Title: Synovial fluid proteome from inflamed joints in human rheumatoid arthritis (1 to 243 of 487)

Synovial fluid was drained from swollen joints of people with anticitrullinated protein antibody-positive rheumatoid arthritis during therapeutic aspiration. It was treated with hyaluronidase to reduce viscosity and spun to remove cells before digestion and label-free data-independent mass spectrometry. In inflamed joints the lining becomes leaky, so much of the fluid's protein comes from blood.

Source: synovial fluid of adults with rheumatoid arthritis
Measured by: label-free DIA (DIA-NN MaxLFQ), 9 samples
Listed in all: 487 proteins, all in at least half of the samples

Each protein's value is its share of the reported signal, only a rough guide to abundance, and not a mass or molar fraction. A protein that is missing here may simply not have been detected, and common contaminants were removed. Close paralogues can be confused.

1. Albumin (ALB) [P02768]	33%
2. Alpha-1-antitrypsin (SERPINA1) [P01009]	7.8%
3. Immunoglobulin heavy constant gamma 1 (IGHG1) [P01857]	6.2%
4. Apolipoprotein A-I (APOA1) [P02647]	5.9%
5. Serotransferrin (TF) [P02787]	4%
6. Hemopexin (HPX) [P02790]	3.9%
7. Haptoglobin (HP/HPR) [P00738]	2.6%
8. Alpha-1-antichymotrypsin (SERPINA3) [P01011]	2.4%
9. Apolipoprotein A-II (APOA2) [P02652]	2.3%
10. Complement C3 (C3) [P01024]	1.7%
11. Immunoglobulin heavy constant gamma 3 (IGHG3) [P01860]	1.4%
12. Ceruloplasmin (CP) [P00450]	1.1%
13. Immunoglobulin heavy constant alpha 1 (IGHA1) [P01876]	0.91%
14. Immunoglobulin kappa constant (IGKC) [P01834]	0.83%
15. Fibrinogen beta chain (FGB) [P02675]	0.82%
16. Alpha-2-HS-glycoprotein (AHSG) [P02765]	0.74%
17. Immunoglobulin lambda constant 2 (IGLC2/IGLC3) [P0DOY2]	0.65%
18. Alpha-2-macroglobulin (A2M) [P01023]	0.64%
19. Fibronectin (FN1) [P02751]	0.59%
20. Apolipoprotein C-III (APOC3) [P02656]	0.59%
21. Fibrinogen gamma chain (FGG) [P02679]	0.59%
22. Alpha-1B-glycoprotein (A1BG) [P04217]	0.58%
23. Vitamin D-binding protein (GC) [P02774]	0.57%
24. Fibrinogen alpha chain (FGA) [P02671]	0.57%
25. Immunoglobulin lambda-like polypeptide 5 (IGLL5) [B9A064]	0.55%
26. Apolipoprotein B-100 (APOB) [P04114]	0.55%
27. Clusterin (CLU) [P10909]	0.54%
28. Kininogen-1 (KNG1) [P01042]	0.49%
29. Immunoglobulin heavy constant gamma 4 (IGHG4) [P01861]	0.48%
30. Immunoglobulin heavy constant mu (IGHM) [P01871]	0.47%
31. Vitronectin (VTN) [P04004]	0.46%
32. Inter-alpha-trypsin inhibitor heavy chain H4 (ITIH4) [Q14624]	0.44%
33. Antithrombin-III (SERPINC1) [P01008]	0.43%
34. Transforming growth factor-beta-induced protein ig-h3 (TGFBI) [Q15582]	0.43%
35. Angiotensinogen (AGT) [P01019]	0.4%
36. Apolipoprotein A-IV (APOA4) [P06727]	0.4%
37. Histidine-rich glycoprotein (HRG) [P04196]	0.37%
38. Complement factor B (CFB) [P00751]	0.37%
39. Leucine-rich alpha-2-glycoprotein (LRG1) [P02750]	0.35%
40. Serum amyloid A-4 protein (SAA4) [P35542]	0.33%
41. Immunoglobulin lambda constant 7 (IGLC7) [A0M8Q6]	0.28%
42. Plasma protease C1 inhibitor (SERPING1) [P05155]	0.27%
43. Inter-alpha-trypsin inhibitor heavy chain H2 (ITIH2) [P19823]	0.27%
44. Stromelysin-1 (MMP3) [P08254]	0.26%
45. Alpha-1-acid glycoprotein 1 (ORM1) [P02763]	0.25%
46. Transthyretin (TTR) [P02766]	0.25%
47. Prothrombin (F2) [P00734]	0.24%
48. Immunoglobulin kappa variable 3-20 (IGKV3-20) [P01619]	0.23%
49. POTE ankyrin domain family member I (POTEI/ACTB/ACTG1/…) [P0CG38]	0.23%
50. Inter-alpha-trypsin inhibitor heavy chain H1 (ITIH1) [P19827]	0.21%
51. Probable non-functional immunoglobulin kappa variable 3-7 (IGKV3-7) [A0A075B6H7]	0.21%
52. Plasminogen (PLG) [P00747]	0.21%
53. Lumican (LUM) [P51884]	0.21%
54. C4b-binding protein alpha chain (C4BPA) [P04003]	0.2%
55. Actin, cytoplasmic 1 (ACTB/ACTG1) [P60709]	0.2%
56. Histone H4 (H4C1) [P62805]	0.2%
57. Protein AMBP (AMBP) [P02760]	0.2%
58. Heparin cofactor 2 (SERPIND1) [P05546]	0.19%
59. Complement component C9 (C9) [P02748]	0.19%
60. Corticosteroid-binding globulin (SERPINA6) [P08185]	0.17%
61. Apolipoprotein E (APOE) [P02649]	0.16%
62. Immunoglobulin heavy constant gamma 2 (IGHG2) [P01859]	0.16%
63. Proteoglycan 4 (PRG4) [Q92954]	0.15%
64. Histone H2B type 1-K (H2BC12/H2BC12L/H2BC5/…) [O60814]	0.15%
65. Gelsolin (GSN) [P06396]	0.15%
66. Apolipoprotein C-II (APOC2) [P02655]	0.14%
67. Hemoglobin subunit alpha (HBA1) [P69905]	0.13%
68. Immunoglobulin kappa variable 3D-11 (IGKV3D-11/IGKV3-11) [A0A0A0MRZ8]	0.13%
69. Histone H3-7 (H3-7) [Q5TEC6]	0.12%
70. Afamin (AFM) [P43652]	0.12%
71. Serum paraoxonase/arylesterase 1 (PON1) [P27169]	0.12%
72. Complement factor H (CFH) [P08603]	0.12%
73. Beta-2-glycoprotein 1 (APOH) [P02749]	0.11%
74. Complement factor I (CFI) [P05156]	0.11%
75. Immunoglobulin heavy variable 4-34 (IGHV4-34) [P06331]	0.11%
76. Apolipoprotein C-I (APOC1) [P02654]	0.11%
77. Alpha-2-antiplasmin (SERPINF2) [P08697]	0.1%
78. Complement C5 (C5) [P01031]	0.099%
79. CD5 antigen-like (CD5L) [O43866]	0.095%
80. Haptoglobin-related protein (HPR) [P00739]	0.093%
81. Apolipoprotein M (APOM) [O95445]	0.092%
82. Complement C4-A (C4A/C4B) [P0C0L4]	0.091%
83. Hemoglobin subunit delta (HBD/HBB) [P02042]	0.088%
84. Immunoglobulin lambda variable 1-47 (IGLV1-47) [P01700]	0.083%
85. Histone H2A type 1-B/E (H2AC4/H2AC11/H2AC7/…) [P04908]	0.081%
86. Immunoglobulin heavy constant delta (IGHD) [P01880]	0.081%
87. Cartilage acidic protein 1 (CRTAC1) [Q9NQ79]	0.08%
88. Pigment epithelium-derived factor (SERPINF1) [P36955]	0.078%
89. Actin, alpha cardiac muscle 1 (ACTC1) [P68032]	0.076%
90. Coagulation factor XII (F12) [P00748]	0.076%
91. Immunoglobulin kappa variable 4-1 (IGKV4-1) [P06312]	0.075%
92. N-acetylmuramoyl-L-alanine amidase (PGLYRP2) [Q96PD5]	0.074%
93. Plasma kallikrein (KLKB1) [P03952]	0.073%
94. Complement C1q subcomponent subunit A (C1QA) [P02745]	0.071%
95. Immunoglobulin heavy variable 3-7 (IGHV3-7) [P01780]	0.07%
96. Plastin-2 (LCP1) [P13796]	0.069%
97. Carboxypeptidase N subunit 2 (CPN2) [P22792]	0.065%
98. Complement C1q subcomponent subunit C (C1QC) [P02747]	0.063%
99. Immunoglobulin kappa variable 3D-20 (IGKV3D-20/IGKV3-20) [A0A0C4DH25]	0.063%
100. Hemoglobin subunit beta (HBB) [P68871]	0.063%
101. Complement component C8 beta chain (C8B) [P07358]	0.062%
102. Inter-alpha-trypsin inhibitor heavy chain H3 (ITIH3) [Q06033]	0.062%
103. Apolipoprotein L1 (APOL1) [O14791]	0.06%
104. Histone H2A type 2-B (H2AC21) [Q8IUE6]	0.06%
105. Complement component C8 alpha chain (C8A) [P07357]	0.059%
106. Immunoglobulin heavy variable 3-49 (IGHV3-49) [A0A0A0MS15]	0.058%
107. Phospholipid transfer protein (PLTP) [P55058]	0.057%
108. Lysozyme C (LYZ) [P61626]	0.054%
109. Serum paraoxonase/lactonase 3 (PON3) [Q15166]	0.052%
110. Glutathione peroxidase 3 (GPX3) [P22352]	0.052%
111. Complement factor D (CFD) [P00746]	0.05%
112. Neutrophil elastase (ELANE) [P08246]	0.049%
113. Complement C1q subcomponent subunit B (C1QB) [P02746]	0.048%
114. Complement C1s subcomponent (C1S) [P09871]	0.047%
115. Insulin-like growth factor-binding protein complex acid labile subunit (IGFALS) [P35858]	0.047%
116. Monocyte differentiation antigen CD14 (CD14) [P08571]	0.046%
117. Vitamin K-dependent protein S (PROS1) [P07225]	0.046%
118. Apolipoprotein D (APOD) [P05090]	0.043%
119. Kallistatin (SERPINA4) [P29622]	0.042%
120. Cystatin-C (CST3) [P01034]	0.042%
121. Alpha-1-acid glycoprotein 2 (ORM2) [P19652]	0.041%
122. Tetranectin (CLEC3B) [P05452]	0.041%
123. Immunoglobulin heavy variable 3-74 (IGHV3-74) [A0A0B4J1X5]	0.04%
124. Complement C2 (C2) [P06681]	0.039%
125. Complement C4-B (C4B) [P0C0L5]	0.038%
126. Complement component C7 (C7) [P10643]	0.037%
127. Lipopolysaccharide-binding protein (LBP) [P18428]	0.037%
128. Ficolin-3 (FCN3) [O75636]	0.037%
129. Profilin-1 (PFN1) [P07737]	0.037%
130. Immunoglobulin kappa variable 1-5 (IGKV1-5) [P01602]	0.035%
131. Immunoglobulin heavy variable 3-33 (IGHV3-33) [P01772]	0.034%
132. Immunoglobulin heavy variable 2-70D (IGHV2-70D) [A0A0C4DH43]	0.034%, seen in 8 of 9
133. Complement component C6 (C6) [P13671]	0.033%
134. Cathelicidin antimicrobial peptide (CAMP) [P49913]	0.033%
135. Immunoglobulin heavy variable 5-51 (IGHV5-51) [A0A0C4DH38]	0.032%
136. Glyceraldehyde-3-phosphate dehydrogenase (GAPDH) [P04406]	0.031%
137. Immunoglobulin J chain (JCHAIN) [P01591]	0.031%
138. Coagulation factor X (F10) [P00742]	0.031%
139. Complement component C8 gamma chain (C8G) [P07360]	0.03%
140. Factor VII-activating protease (HABP2) [Q14520]	0.029%
141. Complement C1r subcomponent (C1R) [P00736]	0.029%
142. CD44 antigen (CD44) [P16070]	0.028%
143. Selenoprotein P (SELENOP) [P49908]	0.027%
144. Cathepsin G (CTSG) [P08311]	0.027%
145. Immunoglobulin lambda variable 7-46 (IGLV7-46/IGLV7-43) [A0A075B6I9]	0.026%
146. Immunoglobulin heavy variable 3-64D (IGHV3-64D) [A0A0J9YX35]	0.026%
147. Extracellular matrix protein 1 (ECM1) [Q16610]	0.026%
148. Myeloblastin (PRTN3) [P24158]	0.025%
149. Cartilage oligomeric matrix protein (COMP) [P49747]	0.025%
150. Immunoglobulin kappa variable 1-17 (IGKV1-17) [P01599]	0.025%
151. C-reactive protein (CRP) [P02741]	0.024%, seen in 7 of 9
152. 1-phosphatidylinositol 4,5-bisphosphate phosphodiesterase eta-1 (PLCH1) [Q4KWH8]	0.024%
153. Sex hormone-binding globulin (SHBG) [P04278]	0.024%
154. Metalloproteinase inhibitor 1 (TIMP1) [P01033]	0.024%
155. Carboxypeptidase N catalytic chain (CPN1) [P15169]	0.023%
156. Vimentin (VIM) [P08670]	0.023%
157. Pregnancy zone protein (PZP) [P20742]	0.023%, seen in 8 of 9
158. Immunoglobulin lambda variable 3-27 (IGLV3-27) [P01718]	0.022%
159. Thyroxine-binding globulin (SERPINA7) [P05543]	0.022%
160. Neutrophil defensin 1 (DEFA1/DEFA3) [P59665]	0.022%
161. Beta-2-microglobulin (B2M) [P61769]	0.022%
162. EGF-containing fibulin-like extracellular matrix protein 1 (EFEMP1) [Q12805]	0.022%
163. Carboxypeptidase B2 (CPB2) [Q96IY4]	0.021%
164. Fructose-bisphosphate aldolase A (ALDOA) [P04075]	0.021%
165. Immunoglobulin kappa variable 3D-15 (IGKV3D-15) [A0A087WSY6]	0.021%
166. Phosphatidylinositol-glycan-specific phospholipase D (GPLD1) [P80108]	0.02%
167. Annexin A1 (ANXA1) [P04083]	0.02%
168. Collagen alpha-3(VI) chain (COL6A3) [P12111]	0.019%
169. Annexin A2 (ANXA2) [P07355]	0.019%
170. Procollagen C-endopeptidase enhancer 1 (PCOLCE) [Q15113]	0.019%
171. Immunoglobulin lambda variable 3-21 (IGLV3-21) [P80748]	0.018%, seen in 8 of 9
172. Biotinidase (BTD) [P43251]	0.018%
173. Immunoglobulin lambda variable 2-11 (IGLV2-11/IGLV2-8) [P01706]	0.018%
174. Immunoglobulin lambda variable 1-51 (IGLV1-51) [P01701]	0.018%
175. Scavenger receptor cysteine-rich type 1 protein M130 (CD163) [Q86VB7]	0.018%
176. Pyruvate kinase PKM (PKM) [P14618]	0.018%
177. Transaldolase (TALDO1) [P37837]	0.017%
178. Talin-1 (TLN1) [Q9Y490]	0.017%, seen in 8 of 9
179. Myeloperoxidase (MPO) [P05164]	0.016%
180. Protein S100-A6 (S100A6) [P06703]	0.016%
181. Immunoglobulin heavy variable 3-15 (IGHV3-15) [A0A0B4J1V0]	0.015%
182. Immunoglobulin kappa variable 2-30 (IGKV2-30) [P06310]	0.015%
183. Coronin-1A (CORO1A) [P31146]	0.015%
184. Protein S100-P (S100P) [P25815]	0.015%
185. Immunoglobulin lambda variable 8-61 (IGLV8-61) [A0A075B6I0]	0.015%
186. Ras-related C3 botulinum toxin substrate 2 (RAC2) [P15153]	0.015%
187. Fibulin-1 (FBLN1) [P23142]	0.015%
188. L-lactate dehydrogenase A chain (LDHA) [P00338]	0.015%
189. Protein S100-A12 (S100A12) [P80511]	0.015%
190. Zinc-alpha-2-glycoprotein (AZGP1) [P25311]	0.015%
191. Complement C1r subcomponent-like protein (C1RL) [Q9NZP8]	0.014%
192. Properdin (CFP) [P27918]	0.014%
193. Ezrin (EZR/MSN) [P15311]	0.014%
194. Immunoglobulin heavy variable 3-30 (IGHV3-30/IGHV3-30-5) [P01768]	0.014%
195. Alpha-enolase (ENO1) [P06733]	0.014%
196. Serum amyloid A-1 protein (SAA1/SAA2) [P0DJI8]	0.014%
197. Cathepsin B (CTSB) [P07858]	0.013%
198. Calmodulin-1 (CALM1/CALM2/CALM3) [P0DP23]	0.013%
199. Galectin-3-binding protein (LGALS3BP) [Q08380]	0.013%
200. Phosphoglycerate kinase 1 (PGK1) [P00558]	0.013%
201. Fetuin-B (FETUB) [Q9UGM5]	0.013%
202. Thioredoxin (TXN) [P10599]	0.013%
203. Aggrecan core protein (ACAN) [P16112]	0.013%
204. 6-phosphogluconate dehydrogenase, decarboxylating (PGD) [P52209]	0.013%
205. Cholinesterase (BCHE) [P06276]	0.013%
206. Phosphoglycerate mutase 1 (PGAM1) [P18669]	0.012%
207. Immunoglobulin heavy variable 1-18 (IGHV1-18) [A0A0C4DH31]	0.012%
208. Insulin-like growth factor-binding protein 3 (IGFBP3) [P17936]	0.012%
209. Mannose-binding protein C (MBL2) [P11226]	0.012%
210. Vascular cell adhesion protein 1 (VCAM1) [P19320]	0.012%
211. Immunoglobulin lambda variable 3-10 (IGLV3-10) [A0A075B6K4]	0.012%
212. Tumor necrosis factor-inducible gene 6 protein (TNFAIP6) [P98066]	0.011%
213. Lactotransferrin (LTF) [P02788]	0.011%
214. Ras-related protein Rab-35 (RAB35) [Q15286]	0.011%
215. Protein S100-A8 (S100A8) [P05109]	0.011%
216. Immunoglobulin lambda variable 4-69 (IGLV4-69) [A0A075B6H9]	0.011%
217. Apolipoprotein(a) (LPA) [P08519]	0.011%, seen in 8 of 9
218. Tubulin alpha-1A chain (TUBA1A) [Q71U36]	0.011%
219. Complement factor H-related protein 3 (CFHR3) [Q02985]	0.011%
220. Protein S100-A9 (S100A9) [P06702]	0.011%, seen in 8 of 9
221. Attractin (ATRN) [O75882]	0.01%
222. Mannan-binding lectin serine protease 2 (MASP2) [O00187]	0.01%
223. Coagulation factor XI (F11) [P03951]	0.01%
224. Beta-Ala-His dipeptidase (CNDP1) [Q96KN2]	0.01%
225. Myosin-9 (MYH9) [P35579]	0.01%
226. Phosphatidylcholine-sterol acyltransferase (LCAT) [P04180]	0.01%
227. Complement factor H-related protein 1 (CFHR1) [Q03591]	0.0099%
228. Versican core protein (VCAN) [P13611]	0.0097%
229. Actin-related protein 2 (ACTR2) [P61160]	0.0097%
230. Coagulation factor IX (F9) [P00740]	0.0097%
231. Immunoglobulin lambda variable 3-19 (IGLV3-19) [P01714]	0.0096%
232. Complement factor H-related protein 2 (CFHR2) [P36980]	0.0095%
233. Peptidyl-prolyl cis-trans isomerase A (PPIA) [P62937]	0.0095%
234. Prenylcysteine oxidase 1 (PCYOX1) [Q9UHG3]	0.0094%
235. 14-3-3 protein zeta/delta (YWHAZ) [P63104]	0.0091%
236. Heat shock 70 kDa protein 1A (HSPA1A/HSPA1B) [P0DMV8]	0.009%
237. Prostaglandin-H2 D-isomerase (PTGDS) [P41222]	0.009%
238. Leukotriene A-4 hydrolase (LTA4H) [P09960]	0.0088%
239. Cathepsin D (CTSD) [P07339]	0.0087%
240. C4b-binding protein beta chain (C4BPB) [P20851]	0.0087%
241. Moesin (MSN) [P26038]	0.0087%
242. Histone H1.4 (H1-4/H1-3/H1-2) [P10412]	0.0086%
243. Leukocyte elastase inhibitor (SERPINB1) [P30740]	0.0086%

Classical plasma proteins such as albumin, alpha-1-antitrypsin, immunoglobulins and transferrin dominate the top of the list. Proteins made locally in the joint also rank among the abundant ones, notably fibronectin, TGF-beta-induced protein ig-h3 and stromelysin-1 (MMP3), a matrix-degrading enzyme produced by inflamed synovium.